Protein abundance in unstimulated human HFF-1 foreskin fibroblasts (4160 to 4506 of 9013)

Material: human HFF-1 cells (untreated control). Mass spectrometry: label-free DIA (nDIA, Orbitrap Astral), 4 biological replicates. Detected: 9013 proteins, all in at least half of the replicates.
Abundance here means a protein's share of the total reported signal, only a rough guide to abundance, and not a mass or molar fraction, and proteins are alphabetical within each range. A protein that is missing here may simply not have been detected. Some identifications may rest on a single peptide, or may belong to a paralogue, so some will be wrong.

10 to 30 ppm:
* AASS
* ABHD16A
* ABLIM3
* ACAD8
* ACSF2
* ACSS3
* AEBP1
* AIRIM
* AKAP17A
* AKAP8
* AKAP8L
* AKAP9
* AKT1S1
* ALG12
* ALG9
* ALKBH5
* ANAPC1
* ANAPC16
* ANAPC4
* ANGPTL2
* ANKRD13D
* ANKS1A
* AP1S2
* APAF1
* ARHGEF10
* ARHGEF12
* ARHGEF17
* ARLN
* AS3MT
* ASMTL
* ATG5
* ATL2
* ATP2C1
* ATRAID
* ATRX
* ATXN7L3B
* B3GAT3
* B4GALT1
* BAG5
* BBLN
* BCKDHA
* BET1L
* BLOC1S3
* BORCS5
* BRAF
* BUD23
* C19orf25
* C1GALT1C1
* C2CD5
* C8orf33
* CALHM5
* CANT1
* CASP8
* CCDC92
* CCND1
* CDK6
* CDYL
* CEP250
* CHCHD2
* CHD1
* CIP2A
* CLP1
* CLPB
* COG1
* COG4
* COIL
* COQ5
* CPNE2
* CREB1
* CREBBP
* CRNKL1
* CRTC1
* CRYAB
* CRYL1
* CTDSP1
* CWC15
* CWF19L1
* CYP20A1
* DCAF7
* DCUN1D1
* DGCR8
* DHRS3
* DNAAF10
* DNAJB6
* DNAJC5
* DPF2
* DPH1
* DPY19L1
* EMC10
* EMC8
* ENDOD1
* ENG
* ENOSF1
* ERCC2
* ERI1
* EXOG
* EXOSC4
* EYA3
* F3
* FAM20B
* FBXO7
* FMNL2
* FMR1
* FRYL
* FUCA1
* FYCO1
* GAK
* GAMT
* GAS1
* GBP3
* GCC2
* GHDC
* GPR89A/GPR89B
* GRK2
* GTF2E1
* GXYLT1
* HDAC7
* HDGFL3
* HDHD5
* HECW2
* HEMK2
* HGH1
* HMG20A
* IDUA
* IFT74
* IGFBP3
* IL1RAP
* IL6ST
* IMPA2
* INPP1
* INTS1
* INTS3
* INTS5
* IRF2BP1
* IRF2BP2
* ITPK1
* JAGN1
* KIAA1191
* KIF1B
* KLHDC8A
* LDLR
* LIAT1
* LIX1L
* LPCAT1
* LPIN1
* LRRC8A
* MAGED1
* MAN1B1
* MAP1LC3A
* MCCC1
* MCMBP
* MECR
* MED22
* MED24
* MED25
* METTL16
* MFN1
* MGMT
* MICAL2
* MKI67
* MLYCD
* MPG
* MPHOSPH10
* MRM3
* MRPL13
* MRPL33
* MRPL55
* MRPS14
* MRTFA
* MTCL1
* MTMR9
* MTR
* MTX1
* MYBPC2
* NARS2
* NCAPG
* NCK2
* NDE1
* NDUFS6
* NFIC
* NME2P1
* NOL11
* NOP10
* NPC2
* NSA2
* NUP188
* ORC2
* OSBPL1A
* OSBPL5
* OTUD7B
* OTULIN
* OVCA2
* OXR1
* PACS2
* PAF1
* PAK1IP1
* PAK4
* PARD6G
* PCCB
* PCMTD1
* PCYT1A
* PDCD2L
* PDE2A
* PDXP
* PEX1
* PGM5
* PHAX
* PHF14
* PHIP
* PHLDA3
* PIK3R2
* PIP5K1A
* PIP5K1C
* PLCB4
* PLCD1
* PMP2
* PNPLA7
* POGLUT2
* POLD1
* POLR2H
* POP4
* POP5
* PPIG
* PPIP5K2
* PPL
* PPP4R2
* PPP6R1
* PPP6R2
* PPWD1
* PRKAR2B
* PRKCD
* PRKCI
* PRKD1
* PRR14L
* PRSS23
* PRXL2A
* PTGR2
* PTPN14
* PTPRF
* PTPRG
* PTPRM
* PXMP2
* RAB5IF
* RABEPK
* RABGAP1L
* RANBP17
* RAPGEF2
* RASSF8
* RBM12B
* RBM33
* RBPJ
* RCOR3
* RELCH
* RHBDF1
* RHOBTB3
* RIC8B
* RPP25L
* RPS6KB2
* RREB1
* RRM2
* RSL24D1
* RYR3
* SAAL1
* SCAF1
* SCAF8
* SCFD2
* SH3GL2
* SIRPA
* SIRPB1
* SLC27A1
* SLC2A14
* SLC30A5
* SLC30A9
* SLC38A10
* SLC39A6
* SLC9A1
* SLCO2B1
* SLIT2
* SLIT3
* SMAP2
* SMARCA2
* SMARCD2
* SNX8
* SPATA18
* SPATA20
* SPATS2
* SPP2
* SRBD1
* SRGAP1
* SRPK1
* SSU72
* STARD3NL
* STX6
* STXBP6
* SUPV3L1
* TAB1
* TACSTD2
* TAF9B
* TAMM41
* TBC1D2
* TBC1D22A
* TCP11L1
* TERF2IP
* TFCP2
* THTPA
* TMBIM6
* TMED3
* TMT1A
* TMUB1
* TNFAIP2
* TNS2
* TONSL
* TRAPPC12
* TRAPPC8
* TRIM2
* TRIM56
* TRMT2A
* TSC22D4
* TSSC4
* TTC17
* TTC27
* TTN
* TXNDC9
* TYMS
* UBAC2
* UBAP2
* UBE2G1
* UBE2Q1
* UBR1
* USP19
* USP3
* UXT
* VAMP2
* VPS33B
* VPS53
* VTI1A
* WIZ
* XAB2
* XPNPEP3
* YIPF6
* ZCCHC9
* ZMYND8
* ZNF148
* ZNF185
* ZNF598
* ZNG1A
* ZZEF1